**Aen (Apoptosis-enhancing nuclease), Mus musculus**

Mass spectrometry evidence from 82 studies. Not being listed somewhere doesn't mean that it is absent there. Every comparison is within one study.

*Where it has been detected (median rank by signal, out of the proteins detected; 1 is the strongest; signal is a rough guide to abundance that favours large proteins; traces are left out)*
• pluripotent stem cells	no. 1600 of 7000 (1 study)
• immortalized bone marrow-derived macrophages	no. 2000 of 5100 (1 study)
• spermatogonia	no. 2100 of 4600 (1 study)
• CGR8 cells	no. 2400 of 6000 (1 study)
• Pfa1 cells	no. 2000 of 4100 (1 study)
• mammary tumor cells	no. 1700 of 2700 (1 study)
• MIN6 cells	no. 3000 of 8300 (1 study)
• embryonic stem cells	no. 2400 of 5000 (20 studies, middle half 1700 to 3100)
• muscle stem cells	no. 2900 of 6900 (1 study)
• gastruloids	no. 2500 of 5000 (1 study)
• Neuro-2a cells	no. 3100 of 7200 (2 studies, 2800 to 3400)
• ML-1 cells	no. 3200 of 7000 (1 study)
• primary myoblasts	no. 3000 of 6000 (1 study)
• neural stem cells	no. 2200 of 3100 (1 study)
• small cell lung cancer cells	no. 3100 of 5700 (1 study)
• CD8+ T cells	no. 3500 of 6900 (7 studies, 2900 to 4500)
• NIH-3T3 cells	no. 3600 of 6800 (2 studies, 3100 to 4100)
• cytotoxic T cells	no. 3900 of 6700 (4 studies, 2700 to 4500)
• CD4+ T cells	no. 4000 of 6900 (2 studies, 2700 to 5300)
• E0771 cells	no. 3700 of 6000 (1 study)
• embryo	no. 3700 of 5700 (1 study)
• LLC cells	no. 3700 of 5500 (1 study)
• Ba/F3 cells	no. 3800 of 5700 (1 study)
• BV-2 cells	no. 4200 of 7100 (2 studies, 3500 to 5000)
• B16-F10 cells	no. 4400 of 7400 (1 study)
• hepatocytes	no. 4500 of 7700 (2 studies, 4200 to 4800)
• Hepa 1-6 cells	no. 4500 of 7800 (1 study)
• activated B cells	no. 4600 of 7800 (2 studies, 3800 to 5400)
• IMG microglial cells	no. 4700 of 7700 (2 studies, 4400 to 5100)
• T cells	no. 4700 of 7400 (1 study)
• embryonic fibroblasts	no. 5200 of 7700 (5 studies, 2200 to 6100)

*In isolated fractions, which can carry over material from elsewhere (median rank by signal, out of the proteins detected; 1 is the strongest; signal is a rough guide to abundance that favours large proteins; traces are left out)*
• embryonic stem cells, nucleus	no. 560 of 4900 (2 studies, 520 to 600)
• pluripotent stem cells, chromatin	no. 680 of 5600 (1 study)
• embryonic stem cells, chromatin	no. 550 of 3500 (4 studies, 450 to 1700)
• embryonic stem cells, nuclear extract	no. 1100 of 3800 (1 study)

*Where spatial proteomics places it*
• nucleus, non-chromatin	E14TG2a cells

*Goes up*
• 8-cell embryo vs 4-cell embryo [mouse oocytes and preimplantation embryos]: 4.8× (n=3)
• LPS + IL-4 stimulation vs naive [primary B cells from mouse lymph nodes, activated in culture]: quantified only in LPS + IL-4 (n=3)
• LPS and IL-4 (24 h) vs naive [CD19+ B cells sorted from lymph nodes of adult C57BL/6 mice]: 19× (n=3)
• Compound 27 Elovl1 inhibitor (7 days) vs vehicle [membrane fraction of bone marrow cells from INR leukemic mice co-cultured with bone marrow endothelial cells]: 5.1× (n=3)
• CD3/CD28 activation for 24 h vs non-stimulated, empty vector [primary CD4+ T cells from mice transduced with an empty vector]: 5.3× (n=4)
• CD3/CD28 activation for 48 h vs non-stimulated, empty vector [primary CD4+ T cells from mice transduced with an empty vector]: 5.9× (n=4)
• CD3/CD28 stimulation for 48 h vs not stimulated, Foxk1 knockout [CD8+ T cells from wild-type mice]: 4.7× (n=4)
• Usp30 knockout vs wild type, IL-2 maintained [in vitro activated cytotoxic T lymphocytes from mouse, maintained in IL-2]: 1.6× (n=4)
• Usp30 knockout vs wild type, both restimulated with anti-CD3 for 4.5 h plus cycloheximide [in vitro activated cytotoxic T lymphocytes from mouse, maintained in IL-2]: 1.5× (n=4)
• CYLD-deficient vs wild-type, day 3 of reprogramming [mouse embryonic fibroblasts and early iPSC colonies during reprogramming with Yamanaka factors]: 1.9× (n=3)
• CYLD-deficient vs wild-type, day 4 of reprogramming [mouse embryonic fibroblasts and early iPSC colonies during reprogramming with Yamanaka factors]: 2.3× (n=3)
• day 3 vs day 0 of reprogramming, CYLD-deficient [mouse embryonic fibroblasts and early iPSC colonies during reprogramming with Yamanaka factors]: 2.4× (n=3)
• 48 h of epiblast-like cell induction vs untreated [mouse embryonic stem cells (E14TG2a) differentiated towards epiblast-like cells]: 1.7× (n=4)
• 72 h of epiblast-like cell induction vs untreated [mouse embryonic stem cells (E14TG2a) differentiated towards epiblast-like cells]: 1.6× (n=4)
• serum/LIF steady state vs 2iL ground state [mouse E14Tg2a embryonic stem cells]: 1.7× (n=3)
• epiblast-like stem cells (72 h) vs 2iL ground state [mouse E14Tg2a embryonic stem cells]: 2.1× (n=3)
• 2iL to serum/LIF for 1 day vs 2iL [mouse E14Tg2a embryonic stem cells]: 2× (n=3)
• 2iL to serum/LIF for 3 days vs 2iL [mouse E14Tg2a embryonic stem cells]: 1.7× (n=3)
• 2iL to serum/LIF for 7 days vs 2iL [mouse E14Tg2a embryonic stem cells]: 1.7× (n=3)
• epiblast-like cells (48 h differentiation) vs naive embryonic stem cells, both wild type [epiblast-like cells differentiated for 48 h from mouse J1 embryonic stem cells vs naive mouse J1 embryonic stem cells cultured in 2i/LIF]: 1.7× (n=3)
• 48 h vs 0 h [mouse embryonic stem cell-derived gastruloids]: 1.7× (n=3)
• LPS (24 h) vs untreated, in Kdm5b knockout cells [immortalized adult-derived mouse microglial (IMG) cells]: 1.6× (n=3)
• LPS (24 h) vs untreated, in MARCKS knockout cells [immortalized mouse macrophages with CRISPR MARCKS knockout]: 1.9× (n=3)
• cycloheximide vs control [mouse NIH/3T3 fibroblasts]: 2.1× (n=4)
• cerulein-induced acute pancreatitis vs sham [pancreas of mice]: 2.1× (n=6)
• siRNA knockdown vs negative control siRNA [cultured NG2-positive pericytes from mouse skin]: 5× (n=3)

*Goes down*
• Myc knockout vs control [splenic follicular B cells from mice, sorted and activated in culture with anti-IgM and IL-4 for 24 h]: 1.9× (n=3)
• rapamycin vs no rapamycin, both with anti-IgM + anti-CD40 + IL-4 [primary B cells from mouse lymph nodes, activated in culture]: 2.8× (n=3)
• midostaurin (100 nM, 24 h) vs untreated [subcellular fractions of mouse Ba/F3 cells expressing FLT3-ITD in the juxtamembrane domain]: 2.1× (n=3)
• Compound 27 Elovl1 inhibitor (5 days) vs vehicle [cytoplasmic fraction of bone marrow cells from INR leukemic mice co-cultured with bone marrow endothelial cells]: 1.8× (n=3)
• 2i + LIF medium vs serum + LIF medium [chromatin purified by SPACE from 46C mouse embryonic stem cells]: 2.4× (n=2)
• mTOR inhibitor (48 h) vs untreated [mouse E14 embryonic stem cells]: 1.5× (n=3)
• 50 nM rapamycin (40 h) vs DMSO in Elp3 knockout cells [mouse EPP2 pancreatic cancer cells with doxycycline-induced Cas9]: 1.5× (n=5)
• 450 mOsm/l medium vs 350 mOsm/l control, both at 37 °C [quiescent primary lung fibroblasts from mice, grown to confluence in culture]: 1.4× (n=2)